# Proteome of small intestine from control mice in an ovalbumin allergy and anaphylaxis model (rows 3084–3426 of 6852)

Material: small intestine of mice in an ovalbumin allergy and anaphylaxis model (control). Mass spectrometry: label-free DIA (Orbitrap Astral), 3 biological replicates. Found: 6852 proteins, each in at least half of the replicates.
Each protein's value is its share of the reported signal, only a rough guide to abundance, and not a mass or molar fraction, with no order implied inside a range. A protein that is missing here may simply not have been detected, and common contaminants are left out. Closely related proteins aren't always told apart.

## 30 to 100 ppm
* Aaas – Aladin
* Aacs – Acetoacetyl-CoA synthetase
* Abcb10 – ATP-binding cassette sub-family B member 10, mitochondrial
* Acacb – Acetyl-CoA carboxylase 2
* Acap2 – Arf-GAP with coiled-coil, ANK repeat and PH domain-containing protein 2
* Acbd5 – Acyl-CoA-binding domain-containing protein 5
* Acnat1 – Acyl-coenzyme A amino acid N-acyltransferase 1
* Acsf3 – Malonate--CoA ligase ACSF3, mitochondrial
* Adprs – ADP-ribosylhydrolase ARH3
* Agap3 – Arf-GAP with GTPase, ANK repeat and PH domain-containing protein 3
* Agpat3 – 1-acyl-sn-glycerol-3-phosphate acyltransferase gamma
* Ak1 – Adenylate kinase isoenzyme 1
* Ank3 – Ankyrin-3
* Ankfy1 – Rabankyrin-5
* Ap1m1 – AP-1 complex subunit mu-1
* Apip – Methylthioribulose-1-phosphate dehydratase
* Apobec3 – DNA dC->dU-editing enzyme APOBEC-3
* Arhgap18 – Rho GTPase-activating protein 18
* Arhgef2 – Rho guanine nucleotide exchange factor 2
* Armc1 – Armadillo repeat-containing protein 1
* Armc8 – Armadillo repeat-containing protein 8
* Atg3 – Ubiquitin-like-conjugating enzyme ATG3
* Atg5 – Autophagy protein 5
* Atg7 – Ubiquitin-like modifier-activating enzyme ATG7
* Bag2 – BAG family molecular chaperone regulator 2
* Bag3 – BAG family molecular chaperone regulator 3
* Baiap2l2 – BAR/IMD domain-containing adapter protein 2-like 2
* Bin2 – Bridging integrator 2
* Bola1 – BolA-like protein 1
* Bop1 – Ribosome biogenesis protein BOP1
* Brox – BRO1 domain-containing protein BROX
* Bst1 – ADP-ribosyl cyclase/cyclic ADP-ribose hydrolase 2
* C4b – Complement C4-B
* C4bpa – C4b-binding protein
* C8b – Complement component C8 beta chain
* Camk2g – Calcium/calmodulin-dependent protein kinase type II subunit gamma
* Carm1 – Histone-arginine methyltransferase CARM1
* Cbr3 – Carbonyl reductase [NADPH] 3
* Ccdc6 – Coiled-coil domain-containing protein 6
* Ccdc93 – Coiled-coil domain-containing protein 93
* Cd34 – Hematopoietic progenitor cell antigen CD34
* Cdc40 – Pre-mRNA-processing factor 17
* Cdh13 – Cadherin-13
* Ceacam20 – Cell adhesion molecule CEACAM20
* Celf1 – CUGBP Elav-like family member 1
* Cers6 – Ceramide synthase 6
* Cert1 – Ceramide transfer protein
* Chac2 – Putative glutathione-specific gamma-glutamylcyclotransferase 2
* Chchd4 – Mitochondrial intermembrane space import and assembly protein 40
* Cherp – Calcium homeostasis endoplasmic reticulum protein
* Chil3 – Chitinase-like protein 3
* Ciao1 – Probable cytosolic iron-sulfur protein assembly protein CIAO1
* Clca3a1 – Calcium-activated chloride channel regulator 3A-1
* Clip1 – CAP-Gly domain-containing linker protein 1
* Clpx – ATP-dependent clpX-like chaperone, mitochondrial
* Cmc1 – COX assembly mitochondrial protein homolog
* Cmpk2 – UMP-CMP kinase 2, mitochondrial
* Cnbp – CCHC-type zinc finger nucleic acid binding protein
* Cnot7 – CCR4-NOT transcription complex subunit 7
* Cog1 – Conserved oligomeric Golgi complex subunit 1
* Cog7 – Conserved oligomeric Golgi complex subunit 7
* Col4a1 – Collagen alpha-1(IV) chain
* Commd4 – COMM domain-containing protein 4
* Coq8a – Atypical kinase COQ8A, mitochondrial
* Crb3 – Protein crumbs homolog 3
* Creg1 – Protein CREG1
* Csnk1d – Casein kinase I isoform delta
* Ctps1 – CTP synthase 1
* Cyp3a11 – Cytochrome P450 3A11
* Dctn5 – Dynactin subunit 5
* Dcxr – L-xylulose reductase
* Ddrgk1 – DDRGK domain-containing protein 1
* Dennd2d – DENN domain-containing protein 2D
* Denr – Density-regulated protein
* Deptor – DEP domain-containing mTOR-interacting protein
* Dguok – Deoxyguanosine kinase, mitochondrial
* Dis3 – Exosome complex exonuclease RRP44
* Dnajc9 – DnaJ homolog subfamily C member 9
* Dock1 – Dedicator of cytokinesis protein 1
* Dock7 – Dedicator of cytokinesis protein 7
* Dop1b – Protein DOP1B
* Dpp9 – Dipeptidyl peptidase 9
* Dtd1 – D-aminoacyl-tRNA deacylase 1
* Dusp3 – Dual specificity protein phosphatase 3
* Ehbp1l1 – EH domain-binding protein 1-like protein 1
* Eif2b2 – Translation initiation factor eIF2B subunit beta
* Eif4e2 – Eukaryotic translation initiation factor 4E type 2
* Elapor1 – Endosome/lysosome-associated apoptosis and autophagy regulator 1
* Elp1 – Elongator complex protein 1
* Emc2 – ER membrane protein complex subunit 2
* Emc4 – ER membrane protein complex subunit 4
* Epha2 – Ephrin type-A receptor 2
* Erbb3 – Receptor tyrosine-protein kinase erbB-3
* Ergic3 – Endoplasmic reticulum-Golgi intermediate compartment protein 3
* Exoc3l4 – Exocyst complex component 3-like protein 4
* Exoc4 – Exocyst complex component 4
* Exoc5 – Exocyst complex component 5
* Exoc8 – Exocyst complex component 8
* Exog – Nuclease EXOG, mitochondrial
* Exosc4 – Exosome complex component RRP41
* Fam210a – Protein FAM210A
* Farp2 – FERM, ARHGEF and pleckstrin domain-containing protein 2
* Fbxo6 – F-box only protein 6
* Fetub – Fetuin-B
* Fkbp15 – FK506-binding protein 15
* Fnbp1l – Formin-binding protein 1-like
* Fnta – Protein farnesyltransferase/geranylgeranyltransferase type-1 subunit alpha
* Fuca2 – Plasma alpha-L-fucosidase
* G3bp2 – Ras GTPase-activating protein-binding protein 2
* Galnt12 – Polypeptide N-acetylgalactosaminyltransferase 12
* Galnt6 – Polypeptide N-acetylgalactosaminyltransferase 6
* Ganc – Neutral alpha-glucosidase C
* Gca – Grancalcin
* Gdpgp1 – GDP-D-glucose phosphorylase 1
* Get4 – Golgi to ER traffic protein 4 homolog
* Gfm2 – Ribosome-releasing factor 2, mitochondrial
* Ggct – Gamma-glutamylcyclotransferase
* Git1 – ARF GTPase-activating protein GIT1
* Gmpr2 – GMP reductase 2
* Gnao1 – Guanine nucleotide-binding protein G(o) subunit alpha
* Golga3 – Golgin subfamily A member 3
* Golga4 – Golgin subfamily A member 4
* Gosr1 – Golgi SNAP receptor complex member 1
* Gp2 – Pancreatic secretory granule membrane major glycoprotein GP2
* Gripap1 – GRIP1-associated protein 1
* Gtf2i – General transcription factor II-I
* Hars2 – Histidine--tRNA ligase, mitochondrial
* Hcls1 – Hematopoietic lineage cell-specific protein
* Hsbp1 – Heat shock factor-binding protein 1
* Hsd17b8 – (3R)-3-hydroxyacyl-CoA dehydrogenase
* Igf2bp2 – Insulin-like growth factor 2 mRNA-binding protein 2
* Igkv5-48 – Immunoglobulin kappa variable 5-48
* Impa2 – Inositol monophosphatase 2
* Ints3 – Integrator complex subunit 3
* Ireb2 – Iron-responsive element-binding protein 2
* Itga7 – Integrin alpha-7
* Itga9 – Integrin alpha-9
* Itgb3 – Integrin beta-3
* Kank1 – KN motif and ankyrin repeat domains 1
* Kbtbd11 – Kelch repeat and BTB domain-containing protein 11
* Kctd5 – BTB/POZ domain-containing protein KCTD5
* Kdm5d – Lysine-specific demethylase 5D
* Klkb1 – Plasma kallikrein
* L2hgdh – L-2-hydroxyglutarate dehydrogenase, mitochondrial
* Lama2 – Laminin subunit alpha-2
* Lancl1 – Glutathione S-transferase LANCL1
* Leo1 – RNA polymerase-associated protein LEO1
* Lmf1 – Lipase maturation factor 1
* Lpo – Lactoperoxidase
* Lrpap1 – Alpha-2-macroglobulin receptor-associated protein
* Lrrc57 – Leucine-rich repeat-containing protein 57
* Lrrc8a – Volume-regulated anion channel subunit LRRC8A
* Lsm1 – U6 snRNA-associated Sm-like protein LSm1
* Lss – Lanosterol synthase
* Ltf – Lactotransferrin
* Lyplal1 – Lysophospholipase-like protein 1
* Lyrm7 – Complex III assembly factor LYRM7
* Lyve1 – Lymphatic vessel endothelial hyaluronic acid receptor 1
* Macrod1 – ADP-ribose glycohydrolase MACROD1
* Man2c1 – Alpha-mannosidase 2C1
* Mcm6 – DNA replication licensing factor MCM6
* Mcpt2 – Mast cell protease 2
* Mgat3 – Beta-1,4-mannosyl-glycoprotein 4-beta-N-acetylglucosaminyltransferase
* Mgat4c – Alpha-1,3-mannosyl-glycoprotein 4-beta-N-acetylglucosaminyltransferase C
* Mia2 – Melanoma inhibitory activity protein 2
* Mms19 – MMS19 nucleotide excision repair protein homolog
* Mob2 – MOB kinase activator 2
* Mocs2 – Molybdopterin synthase catalytic subunit
* Mospd2 – Motile sperm domain-containing protein 2
* Mrpl1 – Large ribosomal subunit protein uL1m
* Mrpl14 – Large ribosomal subunit protein uL14m
* Mrpl28 – Large ribosomal subunit protein bL28m
* Mrpl41 – Large ribosomal subunit protein mL41
* Mrpl43 – Large ribosomal subunit protein mL43
* Mrpl46 – Large ribosomal subunit protein mL46
* Mrpl51 – Large ribosomal subunit protein mL51
* Mrps18b – Small ribosomal subunit protein mS40
* Mrps26 – Small ribosomal subunit protein mS26
* Mrps31 – Small ribosomal subunit protein mS31
* Mrrf – Ribosome-recycling factor, mitochondrial
* Msi2 – RNA-binding protein Musashi homolog 2
* Mtco1 – Cytochrome c oxidase subunit 1
* Mvb12a – Multivesicular body subunit 12A
* Naa25 – N-alpha-acetyltransferase 25, NatB auxiliary subunit
* Naalad2 – N-acetylated-alpha-linked acidic dipeptidase 2
* Nadk2 – NAD kinase 2, mitochondrial
* Naip1 – Baculoviral IAP repeat-containing protein 1a
* Nat10 – RNA cytidine acetyltransferase
* Nceh1 – Neutral cholesterol ester hydrolase 1
* Nck1 – SH2/SH3 adapter protein Nck1
* Nedd4l – E3 ubiquitin-protein ligase NEDD4-like
* Nlrx1 – NLR family member X1
* Nop2 – 28S rRNA (cytosine-C(5))-methyltransferase
* Nos2 – Nitric oxide synthase, inducible
* Nrp2 – Neuropilin-2
* Nt5c3b – 7-methylguanosine phosphate-specific 5'-nucleotidase
* Nub1 – NEDD8 ultimate buster 1
* Nudt12 – NAD-capped RNA hydrolase NUDT12
* Nudt13 – NAD(P)H pyrophosphatase NUDT13, mitochondrial
* Nup133 – Nuclear pore complex protein Nup133
* Nup155 – Nuclear pore complex protein Nup155
* Ogfr – Opioid growth factor receptor
* Olfm4 – Olfactomedin-4
* Oplah – 5-oxoprolinase
* Osbpl11 – Oxysterol-binding protein-related protein 11
* Osbpl9 – Oxysterol-binding protein-related protein 9
* Osgep – tRNA N6-adenosine threonylcarbamoyltransferase
* Ovca2 – Esterase OVCA2
* Oxnad1 – Oxidoreductase NAD-binding domain-containing protein 1
* Oxsm – 3-oxoacyl-[acyl-carrier-protein] synthase, mitochondrial
* Pak1ip1 – p21-activated protein kinase-interacting protein 1
* Pde5a – cGMP-specific 3',5'-cyclic phosphodiesterase
* Pdzd11 – PDZ domain-containing protein 11
* Pes1 – Pescadillo homolog
* Pfkm – ATP-dependent 6-phosphofructokinase, muscle type
* Pfn2 – Profilin-2
* Pi4k2b – Phosphatidylinositol 4-kinase type 2-beta
* Pi4ka – Phosphatidylinositol 4-kinase alpha
* Pisd – Phosphatidylserine decarboxylase proenzyme, mitochondrial
* Pitpnm2 – Membrane-associated phosphatidylinositol transfer protein 2
* Plin4 – Perilipin-4
* Pnkp – Bifunctional polynucleotide phosphatase/kinase
* Pofut1 – GDP-fucose protein O-fucosyltransferase 1
* Pold2 – DNA polymerase delta subunit 2
* Ppig – Peptidyl-prolyl cis-trans isomerase G
* Ppil2 – RING-type E3 ubiquitin-protein ligase PPIL2
* Ppp1r1b – Protein phosphatase 1 regulatory subunit 1B
* Ppp2r1b – Serine/threonine-protein phosphatase 2A 65 kDa regulatory subunit A beta isoform
* Ppp2r5a – Serine/threonine-protein phosphatase 2A 56 kDa regulatory subunit alpha isoform
* Ppp4r3a – Serine/threonine-protein phosphatase 4 regulatory subunit 3A
* Ppt2 – Lysosomal thioesterase PPT2
* Prcp – Lysosomal Pro-X carboxypeptidase
* Prkab1 – 5'-AMP-activated protein kinase subunit beta-1
* Prkab2 – 5'-AMP-activated protein kinase subunit beta-2
* Prkaca – cAMP-dependent protein kinase catalytic subunit alpha
* Psmd10 – 26S proteasome non-ATPase regulatory subunit 10
* Pter – N-acetyltaurine hydrolase
* Ptgis – Prostacyclin synthase
* Ptk6 – Protein-tyrosine kinase 6
* Ptms – Parathymosin
* Ptp4a1 – Protein tyrosine phosphatase type IVA 1
* Ptpn1 – Tyrosine-protein phosphatase non-receptor type 1
* Pus1 – Pseudouridylate synthase 1 homolog
* Rab35 – Ras-related protein Rab-35
* Rab3gap2 – Rab3 GTPase-activating protein non-catalytic subunit
* Rab5b – Ras-related protein Rab-5B
* Rab8b – Ras-related protein Rab-8B
* Rabac1 – Prenylated Rab acceptor protein 1
* Rabgap1 – Rab GTPase-activating protein 1
* Rabggta – Geranylgeranyl transferase type-2 subunit alpha
* Rabif – Guanine nucleotide exchange factor MSS4
* Rad21 – Double-strand-break repair protein rad21 homolog
* Rap1gds1 – Rap1 GTPase-GDP dissociation stimulator 1
* Rbp7 – Retinoid-binding protein 7
* Rdh16 – Retinol dehydrogenase 16
* Rela – Transcription factor p65
* Rpa1 – Replication protein A 70 kDa DNA-binding subunit
* Rragc – Ras-related GTP-binding protein C
* Rrm1 – Ribonucleoside-diphosphate reductase large subunit
* Rtn1 – Reticulon-1
* S100a4 – Protein S100-A4
* Sbno1 – Protein strawberry notch homolog 1
* Sco1 – Protein SCO1 homolog, mitochondrial
* Sco2 – Protein SCO2 homolog, mitochondrial
* Sec61b – Protein transport protein Sec61 subunit beta
* Setd1b – Histone-lysine N-methyltransferase SETD1B
* Sfxn2 – Sideroflexin-2
* Sgce – Epsilon-sarcoglycan
* Sh3gl1 – Endophilin-A2
* Slc25a13 – Electrogenic aspartate/glutamate antiporter SLC25A13, mitochondrial
* Slc30a7 – Zinc transporter 7
* Slc35e1 – Solute carrier family 35 member E1
* Slc51a – Organic solute transporter subunit alpha
* Slc67a1 – Solute carrier family 22 member 18
* Slc6a6 – Sodium- and chloride-dependent taurine transporter
* Slc9a3 – Sodium/hydrogen exchanger 3
* Slit3 – Slit homolog 3 protein
* Smurf2 – E3 ubiquitin-protein ligase SMURF2
* Snrpa1 – U2 small nuclear ribonucleoprotein A'
* Snrpc – U1 small nuclear ribonucleoprotein C
* Sntb2 – Beta-2-syntrophin
* Snx13 – Sorting nexin-13
* Snx27 – Sorting nexin-27
* Soat1 – Sterol O-acyltransferase 1
* Sos2 – Son of sevenless homolog 2
* Sowahb – Ankyrin repeat domain-containing protein SOWAHB
* Spg7 – Mitochondrial inner membrane m-AAA protease component paraplegin
* Srpk1 – SRSF protein kinase 1
* Srsf4 – Serine/arginine-rich splicing factor 4
* Ssbp1 – Single-stranded DNA-binding protein, mitochondrial
* Stk10 – Serine/threonine-protein kinase 10
* Stk38 – Serine/threonine-protein kinase 38
* Stxbp1 – Syntaxin-binding protein 1
* Syne2 – Nesprin-2
* Synj1 – Synaptojanin-1
* Sys1 – Protein SYS1 homolog
* Tab1 – TGF-beta-activated kinase 1 and MAP3K7-binding protein 1
* Tacc1 – Transforming acidic coiled-coil-containing protein 1
* Tars2 – Threonine--tRNA ligase, mitochondrial
* Tbc1d1 – TBC1 domain family member 1
* Tbc1d15 – TBC1 domain family member 15
* Tbcd – Tubulin-specific chaperone D
* Tbk1 – Serine/threonine-protein kinase TBK1
* Thnsl1 – Threonine synthase-like 1
* Thnsl2 – Threonine synthase-like 2
* Thoc5 – THO complex subunit 5 homolog
* Thumpd1 – THUMP domain-containing protein 1
* Tmem9b – Transmembrane protein 9B
* Tmigd1 – Transmembrane and immunoglobulin domain-containing protein 1
* Tnfaip8l2 – Tumor necrosis factor alpha-induced protein 8-like protein 2
* Tnks – Poly [ADP-ribose] polymerase tankyrase-1
* Tom1l2 – TOM1-like protein 2
* Tomm22 – Mitochondrial import receptor subunit TOM22 homolog
* Triap1 – TP53-regulated inhibitor of apoptosis 1
* Trim2 – Tripartite motif-containing protein 2
* Trim56 – E3 ubiquitin-protein ligase TRIM56
* Triobp – TRIO and F-actin-binding protein
* Trip10 – Cdc42-interacting protein 4
* Tsnax – Translin-associated protein X
* Tubal3 – Tubulin alpha chain-like 3
* Uba6 – Ubiquitin-like modifier-activating enzyme 6
* Ube2e3 – Ubiquitin-conjugating enzyme E2 E3
* Ube2z – Ubiquitin-conjugating enzyme E2 Z
* Ube3c – Ubiquitin-protein ligase E3C
* Ublcp1 – Ubiquitin-like domain-containing CTD phosphatase 1
* Ubqln2 – Ubiquilin-2
* Unc45a – Protein unc-45 homolog A
* Usp24 – Ubiquitin carboxyl-terminal hydrolase 24
* Vac14 – Protein VAC14 homolog
* Vps13c – Intermembrane lipid transfer protein VPS13C
* Vps33b – Vacuolar protein sorting-associated protein 33B
* Vps35l – VPS35 endosomal protein-sorting factor-like
* Vsig10 – V-set and immunoglobulin domain-containing protein 10
* Vti1b – Vesicle transport through interaction with t-SNAREs homolog 1B
* Wdr12 – Ribosome biogenesis protein WDR12
* Xrn1 – 5'-3' exoribonuclease 1
* Yars2 – Tyrosine--tRNA ligase, mitochondrial
* Yipf1 – Protein YIPF1
* Ythdf2 – YTH domain-containing family protein 2
* Zbp1 – Z-DNA-binding protein 1
* Zfr – Zinc finger RNA-binding protein
* Znf76 – Zinc finger protein 76
* Zpr1 – Zinc finger protein ZPR1